**SLC22A5 (Organic cation/carnitine transporter 2), Homo sapiens [O76082]**

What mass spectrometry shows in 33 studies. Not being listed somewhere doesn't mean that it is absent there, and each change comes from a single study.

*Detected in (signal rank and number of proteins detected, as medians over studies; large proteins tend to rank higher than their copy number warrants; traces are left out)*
• cultured breast cell line | no. 2600 of 6900 (1 study)
• CA1 region of hippocampus | no. 2800 of 5300 (1 study)
• hippocampus | no. 2900 of 5300 (1 study)
• kidney tubulointerstitium | no. 3700 of 6800 (1 study)
• MCF10A cells | no. 3700 of 6800 (2 studies, 2900 to 4600)
• kidney cortex | no. 4000 of 6200 (1 study)
• Ishikawa cells | no. 4400 of 6800 (1 study)

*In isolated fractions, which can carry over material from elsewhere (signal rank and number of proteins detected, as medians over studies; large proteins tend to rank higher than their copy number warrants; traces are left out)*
• T128 cells, cell surface | no. 320 of 2800 (1 study)
• A549 cells, early endosomes (Homo sapiens with Influenza A virus) | no. 1400 of 7400 (1 study)
• amniotic fluid, extracellular vesicles | no. 1100 of 4100 (2 studies, 940 to 1300)
• A549 cells, late endosomes (Homo sapiens with Influenza A virus) | no. 1800 of 7200 (1 study)

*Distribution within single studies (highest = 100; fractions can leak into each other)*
• SK-BR-3 cells 100, HCC1954 cells 92, LCC2 cells 88, MCF7 cells 70, down to BT-549 cells 26
• HCC1419 cells 100, MCF7 cells 86, SUM149PT cells 86, T47D cells 81, down to HCC1143 cells 39
• HCC2157 cells 100, MDA-MB-453 cells 92, MDA-MB-468 cells 78, MDA-MB-231 cells 66, down to HCC1599 cells 46
• COG-LL-394h cells 100, MN-60 cells 97, Jurkat cells 77, PF-382 cells 76, down to SEM cells 9

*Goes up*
• human HCC827 lung adenocarcinoma cells | gefitinib-resistant HCC827/GR vs parental HCC827 | 5.9x (n=3)
• human induced pluripotent stem cells differentiated into keratinocytes in culture | day 17 of differentiation vs day 0 | quantified only in Day 17 (n=5)
• human Ff-I01 iPSCs differentiated into hepatocyte-like cells in 2D culture | day 7 of differentiation vs day 0 iPSCs | 2.1x (n=3)
• human Ff-I01 iPSCs differentiated into hepatocyte-like cells in 2D culture | day 9 of differentiation vs day 0 iPSCs | 2.6x (n=3)
• human Ff-I01 iPSCs differentiated into hepatocyte-like cells in 2D culture | day 11 of differentiation vs day 0 iPSCs | 4.8x (n=3)
• human Ff-I01 iPSCs differentiated into hepatocyte-like cells in 2D culture | day 13 of differentiation vs day 0 iPSCs | 14x (n=3); this study has 2 more such comparisons
• lysosomes isolated by Lyso-IP from human K562 CRISPRi cells (total lysosomal extract) | MYLIP knockdown vs non-targeting control | 1.4x (n=3)
• lysosomes isolated by Lyso-IP from human K562 CRISPRi cells (total lysosomal extract) | ATP6V1E1 knockdown vs non-targeting control | 2.2x (n=3)
• human mesenchymal stem cells during induced adipogenic differentiation | day 2 vs day 0 of adipogenic induction, no inhibitor | 2.9x (n=3)
• human pancreatic ductal adenocarcinoma cells | sotorasib (5 days) vs DMSO | 1.9x (n=3)
• in vitro differentiated human SGBS adipocytes | rosiglitazone vs DMSO (4 days) | 2.4x (n=4)
• in vitro differentiated human SGBS adipocytes | 10 µM TBBPS vs DMSO (4 days) | 2.9x (n=4)
• in vitro differentiated human SGBS adipocytes | rosiglitazone vs DMSO (8 days) | 2.7x (n=3)
• in vitro differentiated human SGBS adipocytes | 10 µM TBBPS vs DMSO (8 days) | 2.5x (n=4)
• in vitro differentiated human SGBS adipocytes | 10 µM TCBPS vs DMSO (8 days) | 2x (n=4)
• human VCaP prostate cancer cells after 2 days in hormone-deprived medium | 1 nM R1881 for 14 h vs DMSO | 1.9x (n=3)
• human VCaP prostate cancer cells after 2 days in hormone-deprived medium | 1 nM R1881 for 28 h vs DMSO | 2.9x (n=3)

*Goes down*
• extracellular vesicles isolated from human amniotic fluid | term vs second trimester gestation | 5.5x (n=6)
• human HCT-116 colon cancer cells | CB039 (24 h) vs DMSO | 8.6x (n=4)
• human HCT-116 colon cancer cells | CB093 (24 h) vs DMSO | 5x (n=4)
• human HEK293 wild-type cells | hypoxia (1% O2, 1 week) vs normoxia (21% O2) | 2.4x (n=3)
• human induced pluripotent stem cells differentiated into keratinocytes in culture | passage 0 vs day 17 of differentiation | 2.2x (n=5)
• early-stage non-small cell lung cancer tumours | large cell carcinoma vs adenocarcinoma | 1.5x (n=22)
• human MCF7 breast cancer cells | long-term estrogen deprivation vs parental regular medium | 1.7x (n=3)
• human SW620 colorectal adenocarcinoma cells vs human SW480 colorectal adenocarcinoma cells | SW620 vs SW480 cells | 1.8x (n=3)

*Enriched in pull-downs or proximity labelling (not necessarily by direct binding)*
• streptavidin pull-downs of biotinylated proteins from CD9-knockout human A549 lung epithelial cells | CD9-TurboID vs cytosolic TurboID, 30 min biotin | 8.8x (n=3)
• streptavidin pull-downs of biotinylated proteins from CD9-knockout human A549 lung epithelial cells | CD9-TurboID vs cytosolic TurboID, 60 min biotin | 8.8x (n=3)
• streptavidin pull-downs of surface proximity-biotinylated proteins from human BLM melanoma cells | anti-PD-L1 proximity biotinylation pull-down vs IgG1 isotype control | 3.7x (n=3)
• streptavidin pull-downs from sucrose-gradient fractions of human cells expressing MyrPalm-BirA* | biotin vs no biotin in MyrPalm-BirA* cells | quantified only in MyrPalm plus biotin (n=3)
• streptavidin pull-downs from sucrose-gradient fractions of human cells expressing MyrPalm-BirA* vs streptavidin pull-downs from sucrose-gradient fractions of human cells expressing BirA* | MyrPalm-BirA* with biotin vs non-targeted BirA* | quantified only in MyrPalm plus biotin (n=2)
• BirA*-FLAG bait BioID streptavidin pull-downs from human Flp-In T-REx 293 cells | Kir2.1 wild-type BioID vs transmembrane control BioID | quantified only in Kir2.1 WT (n=3)
• BirA*-FLAG bait BioID streptavidin pull-downs from human Flp-In T-REx 293 cells | Kir2.1 Δ314-315 mutant BioID vs transmembrane control BioID | quantified only in Kir2.1 mutant (n=3)
• streptavidin pull-downs of biotinylated proteins from human Flp-In T-REx 293 cells expressing TurboID fusions | TurboID-TMEM192 vs cytosolic TurboID-NES, both after starvation and replenishment | quantified only in TMEM192 replenished (n=3)

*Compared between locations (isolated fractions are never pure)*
• extracellular vesicles isolated by density gradient from postmortem brain tissue of individuals with Alzheimer's disease | density fraction 4 (endo-lysosomal-enriched EVs) vs fraction 1 (plasma membrane-enriched EVs) | 2.6x higher (n=8)